## ECF RNA polymerase sigma factor SigG (sigG), Mycobacterium tuberculosis

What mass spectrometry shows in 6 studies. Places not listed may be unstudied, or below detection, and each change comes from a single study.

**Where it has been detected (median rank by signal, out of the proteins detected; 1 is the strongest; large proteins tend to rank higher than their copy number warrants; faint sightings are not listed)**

- cultured cells: #1600 of 2500 (4 studies, 1100 to 1700)

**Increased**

- Mycobacterium tuberculosis H37Rv cultures in Sauton's medium; zinc-limited vs zinc-replete medium: quantified only in Zn limited (n=3)
- Mycobacterium tuberculosis H37Ra cells grown in 7H9 medium with OADC; corramycin (0.125x MIC, 5 d) vs DMSO: 3.9× (n=4)